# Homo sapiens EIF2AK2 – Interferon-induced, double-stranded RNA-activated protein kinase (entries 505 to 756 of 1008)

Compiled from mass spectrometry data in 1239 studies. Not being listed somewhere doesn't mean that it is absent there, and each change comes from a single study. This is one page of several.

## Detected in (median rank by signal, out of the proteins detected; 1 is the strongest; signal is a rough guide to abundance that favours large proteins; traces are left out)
  lung [rank 1700 of 4000 (8 studies, middle half 1600 to 1700)]
  lung tumor [rank 1800 of 4700 (5 studies, 1200 to 2600)]
  HGEK-16 gingival keratinocytes [rank 1500 of 3100 (1 study)]
  BE(2)-C cells [rank 2000 of 5400 (2 studies, 1800 to 2100)]
  activated CD4+ T cells [rank 1600 of 3400 (1 study)]
  HLE-B3 cells [rank 1800 of 4600 (1 study)]
  PL-21 cells [rank 2000 of 5700 (1 study)]
  pancreatic duct-like organoids [rank 1900 of 5200 (2 studies, 1800 to 2100)]
  H4 cells [rank 1900 of 5100 (1 study)]
  UT-7 cells [rank 2000 of 5900 (1 study)]
  cortical neurons [rank 1200 of 2200 (1 study)]
  macrophages [rank 1700 of 3900 (1 study)]
  cardiac fibroblasts [rank 1500 of 3200 (2 studies)]
  K562 cells [rank 2100 of 6200 (20 studies, middle half 1800 to 2400)]
  differentiated neural progenitor cells [rank 2100 of 5900 (1 study)]
  neurons [rank 2000 of 5800 (1 study)]
  cardiac endothelial cells [rank 2500 of 8400 (1 study)]
  white matter [rank 1400 of 2500 (4 studies, 800 to 2000)]
  T47D cells [rank 1900 of 4800 (7 studies, 1100 to 3000)]
  perirhinal cortex [rank 1900 of 4900 (1 study)]
  Huh7 cells (Homo sapiens with SARS coronavirus) [rank 2200 of 6500 (1 study)]
  CHME3 cells [rank 1700 of 3800 (1 study)]
  22Rv1 cells [rank 2000 of 5200 (7 studies, 1200 to 3200)]
  neuroepithelial stem cells [rank 1500 of 3200 (1 study)]
  OMM2.5 cells [rank 1600 of 3400 (1 study)]
  HCA2 fibroblasts [rank 1200 of 2000 (1 study)]
  LP-1 cells [rank 2500 of 8100 (1 study)]
  jejunal enterocytes [rank 2200 of 6200 (1 study)]
  colon [rank 1900 of 4600 (4 studies, 1700 to 2900)]
  CD8+ T cell clones [rank 1500 of 2800 (1 study)]
  143B cells [rank 1900 of 4500 (1 study)]
  myotubes [rank 1700 of 3700 (2 studies)]
  mitral valve [rank 1500 of 3000 (1 study)]
  BxPC-3 cells [rank 1600 of 3300 (3 studies, 1200 to 1600)]
  coronary artery smooth muscle cells [rank 1700 of 3600 (2 studies, 1600 to 1700)]
  gingival fibroblasts (Homo sapiens with Human alphaherpesvirus 1) [rank 2000 of 5200 (1 study)]
  SK-N-SH cells [rank 1600 of 3300 (1 study)]
  BT12 cells [rank 1400 of 2400 (1 study)]
  ALL-SIL cells [rank 1600 of 3300 (1 study)]
  granulosa cells [rank 1800 of 4000 (4 studies, 1500 to 3000)]
  podocytes [rank 1400 of 2700 (2 studies, 1400 to 1500)]
  451Lu cells [rank 1800 of 4000 (1 study)]
  high-grade glioma [rank 1700 of 3500 (2 studies, 1000 to 2300)]
  C1R cells [rank 1300 of 2200 (1 study)]
  myoblasts [rank 1600 of 3400 (1 study)]
  adrenal medulla [rank 1400 of 2400 (1 study)]
  OVSAHO cells [rank 2000 of 5000 (1 study)]
  adrenal gland [rank 2200 of 6300 (3 studies, 2000 to 2500)]
  metastatic tumor [rank 1300 of 2100 (1 study)]
  primary hepatocytes [rank 2100 of 5400 (2 studies, 2000 to 2200)]
  choroid plexus organoids [rank 2300 of 6300 (1 study)]
  middle temporal gyrus [rank 1600 of 3200 (1 study)]
  CD8+ T cells [rank 1500 of 2800 (2 studies, 1300 to 1700)]
  HSB-2 cells [rank 1600 of 3300 (1 study)]
  stem cell-derived cardiomyocyte aggregates [rank 1800 of 4000 (1 study)]
  monocyte-derived macrophages [rank 2200 of 5700 (7 studies, 1000 to 3100)]
  pancreatic tumor stroma [rank 1300 of 1900 (1 study)]
  UMRC-2 cells [rank 1400 of 2400 (1 study)]
  ES-2 cells [rank 2000 of 4800 (1 study)]
  spleen [rank 1600 of 3200 (1 study)]
  hippocampus [rank 1900 of 4200 (3 studies, 1500 to 2200)]
  CD4+CCR6+ T cells [rank 2000 of 5000 (1 study)]
  MKN45 cells [rank 1400 of 2400 (1 study)]
  NBL-S cells [rank 1800 of 3900 (1 study)]
  Kasumi-1 cells [rank 2100 of 5000 (2 studies, 1900 to 2300)]
  H460 cells [rank 2000 of 4800 (2 studies, 2000 to 2100)]
  frontal cortex [rank 2100 of 5100 (2 studies, 2000 to 2100)]
  lung microvascular endothelial cells [rank 2000 of 4600 (1 study)]
  sensorimotor cortex [rank 1700 of 3200 (1 study)]
  LUHMES cells [rank 2000 of 4700 (2 studies, 1600 to 2400)]
  nasal epithelium ALI culture (Homo sapiens with Severe acute respiratory syndrome coronavirus 2) [rank 1900 of 4300 (1 study)]
  exocrine pancreas parenchyma [rank 1500 of 2500 (1 study)]
  pancreatic neuroendocrine neoplasm [rank 2500 of 7000 (1 study)]
  pancreatic stellate cells [rank 1900 of 4200 (1 study)]
  iPSC-derived cortical neurons [rank 2200 of 5500 (2 studies, 2000 to 2400)]
  MOLM-13 cells [rank 2300 of 5800 (3 studies, 1500 to 2300)]
  blood platelets [rank 1800 of 3700 (2 studies, 1600 to 2000)]
  myoblasts (Homo sapiens with Zika virus) [rank 1700 of 3300 (1 study)]
  LNCaP cells [rank 2400 of 6300 (5 studies, 1600 to 3700)]
  Mono-Mac-6 cells [rank 2300 of 6000 (1 study)]
  articular chondrocytes [rank 2500 of 7200 (1 study)]
  SK-MEL-239 cells [rank 2000 of 4700 (1 study)]
  intermediate monocytes [rank 1900 of 4100 (1 study)]
  peripheral blood AML blasts [rank 2200 of 5500 (1 study)]
  patient-derived glioblastoma cells [rank 1900 of 4100 (1 study)]
  entorhinal cortex [rank 2100 of 4800 (1 study)]
  SK-N-BE(2)-C cells [rank 2100 of 4700 (1 study)]
  iPSC-derived dopaminergic neurons [rank 2800 of 8800 (1 study)]
  HSC-6 cells [rank 1700 of 3200 (1 study)]
  monocytes (Homo sapiens with Zika virus) [rank 1600 of 2800 (1 study)]
  limbal epithelial stem cells [rank 1900 of 4100 (1 study)]
  hepatocytes [rank 2100 of 4600 (4 studies, 1500 to 2800)]
  Huh7 xenograft tumor (Homo sapiens with Mus musculus) [rank 2000 of 4400 (1 study)]
  UPMD2 cells [rank 1700 of 3200 (1 study)]
  1411H cells [rank 1400 of 2100 (1 study)]
  H1975 cells [rank 1700 of 3000 (1 study)]
  EOL-1 cells [rank 2300 of 5900 (1 study)]
  CA1 region of hippocampus [rank 2200 of 5300 (1 study)]
  coronary artery endothelial cells [rank 1900 of 3900 (4 studies, 1400 to 2100)]
  iPSC-derived neurons [rank 2500 of 6800 (6 studies, 960 to 3000)]
  SUP-T1 cells [rank 1600 of 2700 (2 studies, 1500 to 1700)]
  skin tumor [rank 2500 of 6500 (1 study)]
  melanoma [rank 2700 of 7300 (3 studies, 2100 to 2700)]
  cardiac organoids [rank 2200 of 5200 (2 studies, 1500 to 3000)]
  CD4+ CAR-T cells [rank 2200 of 5100 (1 study)]
  WM-266-4 cells [rank 1500 of 2500 (1 study)]
  soleus muscle [rank 2400 of 5800 (1 study)]
  endothelial colony forming cells [rank 2800 of 8300 (1 study)]
  HEL cells [rank 2300 of 5500 (1 study)]
  circulating osteoprogenitor cells [rank 1700 of 2900 (1 study)]
  UPMM2 cells [rank 1700 of 3000 (1 study)]
  kidney cortex [rank 2500 of 6200 (1 study)]
  CuFi-5 cells [rank 1900 of 3700 (1 study)]
  frontal lobe [rank 1700 of 3000 (1 study)]
  bladder cancer cell lines [rank 2200 of 4900 (1 study)]
  IGROV1 cells [rank 2300 of 5200 (1 study)]
  2102Ep cells [rank 1800 of 3200 (1 study)]
  bone marrow leukemic blasts [rank 1500 of 2200 (1 study)]
  heart left ventricle [rank 2600 of 6800 (2 studies, 2500 to 2800)]
  thymus [rank 1800 of 3100 (1 study)]
  CD3+ T cells [rank 1800 of 3100 (1 study)]
  NCI-H1650 cells [rank 1900 of 3300 (1 study)]
  stem cell-derived islets [rank 2200 of 4700 (1 study)]
  NIH:OVCAR-3 cells [rank 2300 of 4900 (1 study)]
  liver [rank 2300 of 4900 (13 studies, middle half 2200 to 2500)]
  hTERT-BJ-5ta fibroblasts [rank 1600 of 2300 (1 study)]
  GSC456 glioblastoma stem cells [rank 2700 of 7000 (1 study)]
  brown adipocytes [rank 1800 of 3100 (1 study)]
  skeletal muscle [rank 2300 of 5100 (1 study)]
  kidney organoids [rank 2100 of 4200 (1 study)]
  endometrium [rank 2100 of 4000 (1 study)]
  bile duct [rank 2200 of 4600 (1 study)]
  regulatory T cells [rank 1800 of 3100 (1 study)]
  iPSC-derived midbrain dopaminergic neurons [rank 2700 of 6800 (2 studies, 2100 to 3300)]
  cerebral cortex [rank 2400 of 5500 (4 studies, 1800 to 4400)]
  olfactory bulb [rank 1800 of 3000 (2 studies, 1600 to 2000)]
  induced hepatocytes [rank 2500 of 5900 (1 study)]
  3D bone model [rank 1900 of 3300 (1 study)]
  breast cell lines [rank 1600 of 2300 (1 study)]
  cerebellum [rank 2000 of 3500 (2 studies, 1900 to 2000)]
  conventional CD4+ T cells [rank 1800 of 3000 (1 study)]
  exocrine pancreas [rank 2500 of 5800 (2 studies, 2000 to 3000)]
  ReN-derived astrocytes [rank 1600 of 2300 (1 study)]
  naive T cells [rank 2400 of 5400 (1 study)]
  92-1 cells [rank 1800 of 2900 (1 study)]
  lymphoma cell lines [rank 3200 of 9100 (1 study)]
  hepatocyte spheroids [rank 1900 of 3400 (2 studies, 1400 to 2500)]
  neural stem cells [rank 3100 of 8400 (2 studies, 2600 to 3500)]
  pluripotent stem cell-derived neurons [rank 2100 of 4100 (1 study)]
  cortical plate [rank 1700 of 2600 (1 study)]
  carotid atherosclerotic plaque [rank 2200 of 4400 (1 study)]
  Hep3B2.1-7 cells [rank 2700 of 6600 (1 study)]
  colon mucosa [rank 2300 of 4600 (2 studies)]
  PLB-985 cells [rank 2600 of 5900 (1 study)]
  pancreatic islets [rank 2300 of 4700 (3 studies, 2200 to 3000)]
  OCI-AML5 cells [rank 2600 of 5900 (1 study)]
  tear fluid [rank 1900 of 3100 (2 studies, 1800 to 2000)]
  skeletal muscle myotubes [rank 2000 of 3400 (2 studies)]
  tonsil [rank 2400 of 5000 (1 study)]
  NLF cells [rank 2100 of 3600 (1 study)]
  skin [rank 2400 of 4700 (5 studies, 980 to 3700)]
  OPM-2 cells [rank 3100 of 8100 (1 study)]
  premotor cortex [rank 2100 of 3700 (1 study)]
  OMM2.3 cells [rank 2000 of 3300 (1 study)]
  HCT-15 cells [rank 2700 of 5900 (2 studies, 980 to 4400)]
  urinary bladder [rank 2400 of 4600 (1 study)]
  fibroblastic foci [rank 1800 of 2700 (1 study)]
  cardiac microtissue [rank 2000 of 3300 (1 study)]
  patient-derived tumoroids [rank 2900 of 6600 (1 study)]
  acute myeloid leukemia cells [rank 2300 of 4300 (1 study)]
  SIG-M5 cells [rank 2700 of 5800 (1 study)]
  intracellular in epithelial cells (Pseudomonas aeruginosa with Homo sapiens) [rank 2300 of 4200 (1 study)]
  kidney [rank 2300 of 4200 (4 studies, 1500 to 3100)]
  testis [rank 2700 of 5700 (1 study)]
  cultured adipocytes [rank 2800 of 6000 (1 study)]
  trophoblast stem cells [rank 2600 of 5200 (2 studies, 1900 to 3300)]
  internal thoracic artery endothelial cells [rank 2000 of 3000 (1 study)]
  medulla oblongata [rank 2000 of 2900 (1 study)]
  VL-17A cells [rank 2900 of 6100 (1 study)]
  colon goblet cells [rank 3000 of 6800 (1 study)]
  chronic lymphocytic leukemia cells [rank 2100 of 3400 (2 studies, 1800 to 2500)]
  germinal vesicle oocytes [rank 2800 of 6000 (1 study)]
  skin-derived mast cells [rank 2300 of 4100 (1 study)]
  trophectoderm-like cells [rank 3400 of 8600 (1 study)]
  nasal epithelium ALI culture [rank 2400 of 4300 (1 study)]
  brainstem [rank 2400 of 4000 (1 study)]
  adipocytes [rank 2300 of 3700 (2 studies, 1600 to 3000)]
  teratoma [rank 2200 of 3400 (1 study)]
  HL-60 cells [rank 2800 of 5500 (4 studies, 2100 to 3500)]
  occipital cortex [rank 2300 of 3800 (1 study)]
  thyroid gland [rank 2400 of 4100 (2 studies, 2000 to 2800)]
  right atrium [rank 2700 of 5200 (2 studies, 2500 to 3000)]
  brainstem organoids [rank 2100 of 3000 (1 study)]
  monocytes [rank 2100 of 3000 (3 studies, 1600 to 2400)]
  left ventricle [rank 3000 of 6200 (3 studies, 2900 to 3000)]
  myocardium [rank 2900 of 6000 (1 study)]
  hematopoietic stem cells [rank 2300 of 3500 (1 study)]
  olfactory mucosa [rank 2200 of 3300 (1 study)]
  induced neurons [rank 3400 of 7600 (3 studies, 1400 to 3700)]
  HPB-ALL cells [rank 2200 of 3200 (1 study)]
  iPSC-derived podocytes [rank 2300 of 3400 (1 study)]
  C3A cells [rank 2300 of 3400 (1 study)]
  2-cell embryo [rank 3100 of 6100 (1 study)]
  peripheral blood leukocytes [rank 2500 of 4100 (1 study)]
  MV4-11 cells [rank 3300 of 7000 (4 studies, 3300 to 4000)]
  HEK293T cells (Homo sapiens with Severe acute respiratory syndrome coronavirus 2) [rank 2900 of 5200 (1 study)]
  temporal lobe [rank 2400 of 3800 (1 study)]
  blood [rank 2300 of 3400 (1 study)]
  honeycomb cyst airway [rank 2400 of 3500 (1 study)]
  sperm [rank 3400 of 6800 (2 studies, 2600 to 4100)]
  left atrium [rank 3000 of 5300 (1 study)]
  kidney tubules [rank 2900 of 5000 (1 study)]
  OCI-AML3 cells [rank 3300 of 6000 (1 study)]
  B cells [rank 3000 of 4900 (2 studies, 1400 to 4600)]
  substantia nigra [rank 3000 of 5000 (2 studies, 2900 to 3200)]
  transplanted colon organoids [rank 3000 of 4700 (1 study)]
  right atrial appendage [rank 2700 of 3900 (1 study)]
  HSMM-C3 cells [rank 2800 of 4100 (1 study)]
  OCI-AML2 cells [rank 3500 of 6100 (1 study)]
  thoracic aorta [rank 3800 of 6800 (1 study)]
  pluripotent stem cells [rank 3500 of 5600 (1 study)]
  interventricular septum [rank 3700 of 5400 (1 study)]
  liver spheroids [rank 4000 of 5900 (1 study)]

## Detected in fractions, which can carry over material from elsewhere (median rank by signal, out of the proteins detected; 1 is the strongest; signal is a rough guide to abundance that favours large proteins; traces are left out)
  HEK293F cells, sucrose cushion pellet [rank 140 of 2000 (1 study)]
  fibroblasts, organelles (Homo sapiens with Murine respirovirus) [rank 460 of 6700 (1 study)]
  fibroblasts, organelles [rank 550 of 6700 (1 study)]
  IMR-90 cells, insoluble fraction [rank 590 of 7300 (1 study)]
  frontal cortex, sarkosyl-insoluble fraction [rank 330 of 2100 (1 study)]
  stomach, ultrafiltrate below 10 kDa [rank 380 of 1700 (1 study)]
  MM.1S cells, cell surface [rank 500 of 2900 (1 study)]
  pancreatic cancer cell lines, nucleus [rank 500 of 2800 (1 study)]
  NCI-H358 cells in decellularized lung scaffold, extracellular matrix extract (Homo sapiens with Rattus norvegicus) [rank 530 of 3000 (1 study)]
  BEAS-2B cells, nucleus [rank 600 of 3600 (1 study)]
  iPSC-derived cardiac fibroblast matrix, decellularized extracellular matrix [rank 800 of 5700 (1 study)]
  H1299 cells, nuclear inclusions [rank 610 of 3300 (1 study)]
  engineered vascular tissue, ECM-enriched extract (guanidine) [rank 980 of 7800 (1 study)]
  HCT116 cells, cytoplasm [rank 590 of 2700 (1 study)]
  AMO-1 cells, cell surface [rank 680 of 3400 (1 study)]
  cerebral cortex, microvessels [rank 920 of 6100 (1 study)]
  HEK293F cells, cytosol [rank 660 of 2900 (1 study)]
  N/TERT keratinocytes, cell surface [rank 670 of 2800 (1 study)]
  SK-BR-3 cells, membranes [rank 640 of 2500 (1 study)]
  BEAS-2B cells, cytoplasm [rank 850 of 3800 (1 study)]
  SiHa cells, cytoplasm [rank 640 of 2200 (1 study)]
  NCI-H358 tumoroids, extracellular matrix extract [rank 690 of 2500 (1 study)]
  HCT116 cells, nucleus [rank 660 of 2300 (1 study)]
  HEK293T cells, microsomes [rank 1200 of 6400 (1 study)]
  BLaER1 cells, chromatin [rank 1000 of 4800 (1 study)]
  brain white matter, myelin [rank 1000 of 4600 (1 study)]
  foreskin fibroblasts, cytoplasm [rank 1200 of 5900 (1 study)]
  angular gyrus, sarkosyl-insoluble fraction [rank 1300 of 7500 (1 study)]
  HEK293F cells, cytoplasm [rank 1200 of 5700 (1 study)]